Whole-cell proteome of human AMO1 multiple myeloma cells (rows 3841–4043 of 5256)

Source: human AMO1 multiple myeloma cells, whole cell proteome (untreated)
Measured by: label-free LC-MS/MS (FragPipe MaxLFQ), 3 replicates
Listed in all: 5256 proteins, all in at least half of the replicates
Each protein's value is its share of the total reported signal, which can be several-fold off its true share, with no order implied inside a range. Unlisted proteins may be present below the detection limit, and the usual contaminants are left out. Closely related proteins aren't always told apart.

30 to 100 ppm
ABCD3 (ATP-binding cassette sub-family D member 3) [P28288]; ATE1 (Arginyl-tRNA--protein transferase 1) [O95260]; BACH1 (Transcription regulator protein BACH1) [O14867]; ERCC5 (DNA excision repair protein ERCC-5) [P28715]; GPN1 (GPN-loop GTPase 1) [Q9HCN4]; IRF2 (Interferon regulatory factor 2) [P14316]; MGAT3 (Beta-1,4-mannosyl-glycoprotein 4-beta-N-acetylglucosaminyltransferase) [Q09327]; NRBF2 (Nuclear receptor-binding factor 2) [Q96F24]; Q6ZSR9 (Uncharacterized protein FLJ45252); RBM34 (RNA-binding protein 34) [P42696].
SH3GLB1 (Endophilin-B1) [Q9Y371]; SHC1 (SHC-transforming protein 1) [P29353]; SMIM12 (Small integral membrane protein 12) [Q96EX1]; STXBP1 (Syntaxin-binding protein 1) [P61764]; TBC1D17 (TBC1 domain family member 17) [Q9HA65]; URB2 (Unhealthy ribosome biogenesis protein 2 homolog) [Q14146].

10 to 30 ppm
AAAS (Aladin) [Q9NRG9]; AACS (Acetoacetyl-CoA synthetase) [Q86V21]; AARS2 (Alanine--tRNA ligase, mitochondrial) [Q5JTZ9]; ABCB7 (Iron-sulfur clusters transporter ABCB7, mitochondrial) [O75027]; ACAD10 (Acyl-CoA dehydrogenase family member 10) [Q6JQN1]; ACBD5 (Acyl-CoA-binding domain-containing protein 5) [Q5T8D3]; ACBD6 (Acyl-CoA-binding domain-containing protein 6) [Q9BR61]; ACYP1 (Acylphosphatase-1) [P07311]; AGAP2 (Arf-GAP with GTPase, ANK repeat and PH domain-containing protein 2) [Q99490]; ANAPC1 (Anaphase-promoting complex subunit 1) [Q9H1A4]; ANAPC16 (Anaphase-promoting complex subunit 16) [Q96DE5]; ARID4A (AT-rich interactive domain-containing protein 4A) [P29374]; ASAP1 (Arf-GAP with SH3 domain, ANK repeat and PH domain-containing protein 1) [Q9ULH1]; ASL (Argininosuccinate lyase) [P04424]; ATP11C (Phospholipid-transporting ATPase IG) [Q8NB49]; ATP8A1 (Phospholipid-transporting ATPase IA) [Q9Y2Q0]; AUP1 (Lipid droplet-regulating VLDL assembly factor AUP1) [Q9Y679]; BCAS3 (BCAS3 microtubule associated cell migration factor) [Q9H6U6]; BMP2K (BMP-2-inducible protein kinase) [Q9NSY1]; BNIP1 (Vesicle transport protein SEC20) [Q12981]; BROX (BRO1 domain-containing protein BROX) [Q5VW32]; BTAF1 (TATA-binding protein-associated factor 172) [O14981]; CADM1 (Cell adhesion molecule 1) [Q9BY67]; CANT1 (Soluble calcium-activated nucleotidase 1) [Q8WVQ1]; CCDC127 (Coiled-coil domain-containing protein 127) [Q96BQ5]; CDC16 (Cell division cycle protein 16 homolog) [Q13042]; CDS2 (Phosphatidate cytidylyltransferase 2) [O95674]; CDYL (Chromodomain Y-like protein) [Q9Y232].
CERS6 (Ceramide synthase 6) [Q6ZMG9]; CFAP298 (Cilia- and flagella-associated protein 298) [P57076]; CHAC2 (Glutathione-specific gamma-glutamylcyclotransferase 2) [Q8WUX2]; CHMP6 (Charged multivesicular body protein 6) [Q96FZ7]; CINP (Cyclin-dependent kinase 2-interacting protein) [Q9BW66]; COA4 (Cytochrome c oxidase assembly factor 4 homolog, mitochondrial) [Q9NYJ1]; COG3 (Conserved oligomeric Golgi complex subunit 3) [Q96JB2]; COG6 (Conserved oligomeric Golgi complex subunit 6) [Q9Y2V7]; COPS7A (COP9 signalosome complex subunit 7a) [Q9UBW8]; CTU2 (Cytoplasmic tRNA 2-thiolation protein 2) [Q2VPK5]; CWF19L2 (CWF19-like protein 2) [Q2TBE0]; DCP1B (mRNA-decapping enzyme 1B) [Q8IZD4]; DDX55 (ATP-dependent RNA helicase DDX55) [Q8NHQ9]; DENND10 (DENN domain-containing protein 10) [Q8TCE6]; DFFB (DNA fragmentation factor subunit beta) [O76075]; DHX33 (ATP-dependent RNA helicase DHX33) [Q9H6R0]; DHX57 (Putative ATP-dependent RNA helicase DHX57) [Q6P158]; DNAAF10 (Dynein axonemal assembly factor 10) [Q96MX6]; DOK2 (Docking protein 2) [O60496]; DTNBP1 (Dysbindin) [Q96EV8]; DUS2 (tRNA-dihydrouridine(20) synthase [NAD(P)+]-like) [Q9NX74]; DUSP3 (Dual specificity protein phosphatase 3) [P51452]; EHMT2 (Histone-lysine N-methyltransferase EHMT2) [Q96KQ7]; EIF4EBP2 (Eukaryotic translation initiation factor 4E-binding protein 2) [Q13542]; ELMO1 (Engulfment and cell motility protein 1) [Q92556]; ETNK1 (Ethanolamine kinase 1) [Q9HBU6]; FAM234A (Protein FAM234A) [Q9H0X4]; FASTKD5 (FAST kinase domain-containing protein 5, mitochondrial) [Q7L8L6].
FBXO7 (F-box only protein 7) [Q9Y3I1]; FCHO1 (F-BAR domain only protein 1) [O14526]; FHOD1 (FH1/FH2 domain-containing protein 1) [Q9Y613]; FRYL (Protein furry homolog-like) [O94915]; GABARAP (Gamma-aminobutyric acid receptor-associated protein) [O95166]; GALNT1 (Polypeptide N-acetylgalactosaminyltransferase 1) [Q10472]; GAN (Gigaxonin) [Q9H2C0]; GATAD2A (Transcriptional repressor p66-alpha) [Q86YP4]; GATC (Glutamyl-tRNA(Gln) amidotransferase subunit C, mitochondrial) [O43716]; GCC1 (GRIP and coiled-coil domain-containing protein 1) [Q96CN9]; GEMIN6 (Gem-associated protein 6) [Q8WXD5]; GFER (FAD-linked sulfhydryl oxidase ALR) [P55789]; GSTCD (Glutathione S-transferase C-terminal domain-containing protein) [Q8NEC7]; GTF2H5 (General transcription factor IIH subunit 5) [Q6ZYL4]; GTPBP2 (GTP-binding protein 2) [Q9BX10]; HAUS4 (HAUS augmin-like complex subunit 4) [Q9H6D7]; HECTD4 (Probable E3 ubiquitin-protein ligase HECTD4) [Q9Y4D8]; HERC1 (Probable E3 ubiquitin-protein ligase HERC1) [Q15751]; HERPUD1 (Homocysteine-responsive endoplasmic reticulum-resident ubiquitin-like domain member 1 protein) [Q15011]; HEXD (Hexosaminidase D) [Q8WVB3]; HLA-E (HLA class I histocompatibility antigen, alpha chain E) [P13747]; IBA57 (Iron-sulfur cluster assembly factor IBA57, mitochondrial) [Q5T440]; INF2 (Inverted formin-2) [Q27J81]; ISG20L2 (Interferon-stimulated 20 kDa exonuclease-like 2) [Q9H9L3]; ITGAL (Integrin alpha-L) [P20701]; ITM2B (Integral membrane protein 2B) [Q9Y287]; JAK1 (Tyrosine-protein kinase JAK1) [P23458]; KDM2A (Lysine-specific demethylase 2A) [Q9Y2K7].
KIAA2013 (Uncharacterized protein KIAA2013) [Q8IYS2]; KIF4A (Chromosome-associated kinesin KIF4A) [O95239]; KPNA1 (Importin subunit alpha-5) [P52294]; LIME1 (Lck-interacting transmembrane adapter 1) [Q9H400]; LRSAM1 (E3 ubiquitin-protein ligase LRSAM1) [Q6UWE0]; LSG1 (Large subunit GTPase 1 homolog) [Q9H089]; MALSU1 (Mitochondrial assembly of ribosomal large subunit protein 1) [Q96EH3]; MIS12 (Protein MIS12 homolog) [Q9H081]; MLH1 (DNA mismatch repair protein Mlh1) [P40692]; MMGT1 (ER membrane protein complex subunit 5) [Q8N4V1]; MON1B (Vacuolar fusion protein MON1 homolog B) [Q7L1V2]; MSL1 (Male-specific lethal 1 homolog) [Q68DK7]; MTMR6 (Phosphatidylinositol-3,5-bisphosphate 3-phosphatase MTMR6) [Q9Y217]; MTO1 (5-taurinomethyluridine-[tRNA] synthase subunit MTO1, mitochondrial) [Q9Y2Z2]; NAA20 (N-alpha-acetyltransferase 20) [P61599]; NAAA (N-acylethanolamine-hydrolyzing acid amidase) [Q02083]; NACC1 (Nucleus accumbens-associated protein 1) [Q96RE7]; NBAS (NBAS subunit of NRZ tethering complex) [A2RRP1]; NBEAL2 (Neurobeachin-like protein 2) [Q6ZNJ1]; NEDD4L (E3 ubiquitin-protein ligase NEDD4-like) [Q96PU5]; NEO1 (Neogenin) [Q92859]; NF2 (Merlin) [P35240]; NFKBIB (NF-kappa-B inhibitor beta) [Q15653]; NKAP (NF-kappa-B-activating protein) [Q8N5F7]; NLRP2 (NACHT, LRR and PYD domains-containing protein 2) [Q9NX02]; NRAS (GTPase NRas) [P01111]; NSD2 (Histone-lysine N-methyltransferase NSD2) [O96028]; OGFOD1 (Prolyl 3-hydroxylase OGFOD1) [Q8N543].
PARG (Poly(ADP-ribose) glycohydrolase) [Q86W56]; PCYT2 (Ethanolamine-phosphate cytidylyltransferase) [Q99447]; PDE4DIP (Myomegalin) [Q5VU43]; PDP1 ([Pyruvate dehydrogenase [acetyl-transferring]]-phosphatase 1, mitochondrial) [Q9P0J1]; PHC3 (Polyhomeotic-like protein 3) [Q8NDX5]; PHF23 (PHD finger protein 23) [Q9BUL5]; PIEZO1 (Piezo-type mechanosensitive ion channel component 1) [Q92508]; PLD3 (5'-3' exonuclease PLD3) [Q8IV08]; PLEKHO1 (Pleckstrin homology domain-containing family O member 1) [Q53GL0]; POLA2 (DNA polymerase alpha subunit B) [Q14181]; POLR3A (DNA-directed RNA polymerase III subunit RPC1) [O14802]; PPP1R12C (Protein phosphatase 1 regulatory subunit 12C) [Q9BZL4]; PPP4R3B (Serine/threonine-protein phosphatase 4 regulatory subunit 3B) [Q5MIZ7]; PRC1 (Protein regulator of cytokinesis 1) [O43663]; PRIM2 (DNA primase large subunit) [P49643]; PRMT3 (Protein arginine N-methyltransferase 3) [O60678]; PTPRA (Receptor-type tyrosine-protein phosphatase alpha) [P18433]; QTRT1 (Queuine tRNA-ribosyltransferase catalytic subunit 1) [Q9BXR0]; RAB18 (Ras-related protein Rab-18) [Q9NP72]; RAB24 (Ras-related protein Rab-24) [Q969Q5]; RAB3GAP2 (Rab3 GTPase-activating protein non-catalytic subunit) [Q9H2M9]; RALBP1 (RalA-binding protein 1) [Q15311]; RANGRF (Ran guanine nucleotide release factor) [Q9HD47]; RELB (Transcription factor RelB) [Q01201]; RELCH (RAB11-binding protein RELCH) [Q9P260]; RFXAP (Regulatory factor X-associated protein) [O00287]; RHOT2 (Mitochondrial Rho GTPase 2) [Q8IXI1]; RIOK3 (Serine/threonine-protein kinase RIO3) [O14730].
RNF31 (E3 ubiquitin-protein ligase RNF31) [Q96EP0]; RPIA (Ribose-5-phosphate isomerase) [P49247]; RPS6KB2 (Ribosomal protein S6 kinase beta-2) [Q9UBS0]; SAP30 (Histone deacetylase complex subunit SAP30) [O75446]; SARM1 (NAD(+) hydrolase SARM1) [Q6SZW1]; SFT2D3 (Vesicle transport protein SFT2C) [Q587I9]; SH3BP5L (SH3 domain-binding protein 5-like) [Q7L8J4]; SHOC2 (Leucine-rich repeat protein SHOC-2) [Q9UQ13]; SIRT5 (NAD-dependent protein deacylase sirtuin-5, mitochondrial) [Q9NXA8]; SLC35F2 (Solute carrier family 35 member F2) [Q8IXU6]; SLC43A1 (Large neutral amino acids transporter small subunit 3) [O75387]; SLC43A3 (Equilibrative nucleobase transporter 1) [Q8NBI5]; SMAP2 (Stromal membrane-associated protein 2) [Q8WU79]; SNTB1 (Beta-1-syntrophin) [Q13884]; SNX15 (Sorting nexin-15) [Q9NRS6]; SNX4 (Sorting nexin-4) [O95219]; SPTAN1 (Spectrin alpha chain, non-erythrocytic 1) [Q13813]; ST3GAL1 (CMP-N-acetylneuraminate-beta-galactosamide-alpha-2,3-sialyltransferase 1) [Q11201]; STRN3 (Striatin-3) [Q13033]; STRN4 (Striatin-4) [Q9NRL3]; SUZ12 (Polycomb protein SUZ12) [Q15022]; TAF5 (Transcription initiation factor TFIID subunit 5) [Q15542]; TASOR (Protein TASOR) [Q9UK61]; TBCD (Tubulin-specific chaperone D) [Q9BTW9]; TIMMDC1 (Complex I assembly factor TIMMDC1, mitochondrial) [Q9NPL8]; TMEM222 (Transmembrane protein 222) [Q9H0R3]; TMEM70 (Transmembrane protein 70, mitochondrial) [Q9BUB7]; TNFRSF17 (Tumor necrosis factor receptor superfamily member 17) [Q02223].
TRAPPC8 (Trafficking protein particle complex subunit 8) [Q9Y2L5]; TRIM32 (E3 ubiquitin-protein ligase TRIM32) [Q13049]; TUBB6 (Tubulin beta-6 chain) [Q9BUF5]; TWF1 (Twinfilin-1) [Q12792]; TXNIP (Thioredoxin-interacting protein) [Q9H3M7]; TYK2 (Non-receptor tyrosine-protein kinase TYK2) [P29597]; UBE2Q1 (Ubiquitin-conjugating enzyme E2 Q1) [Q7Z7E8]; UBR2 (E3 ubiquitin-protein ligase UBR2) [Q8IWV8]; UBXN6 (UBX domain-containing protein 6) [Q9BZV1]; USP22 (Ubiquitin carboxyl-terminal hydrolase 22) [Q9UPT9]; USP36 (Ubiquitin carboxyl-terminal hydrolase 36) [Q9P275]; VCPIP1 (Deubiquitinating protein VCPIP1) [Q96JH7]; VPS26C (Vacuolar protein sorting-associated protein 26C) [O14972]; VPS35L (VPS35 endosomal protein-sorting factor-like) [Q7Z3J2]; WDR81 (WD repeat-containing protein 81) [Q562E7]; XPA (DNA repair protein complementing XP-A cells) [P23025]; XRN1 (5'-3' exoribonuclease 1) [Q8IZH2]; ZMYM3 (Zinc finger MYM-type protein 3) [Q14202]; ZNF384 (Zinc finger protein 384) [Q8TF68].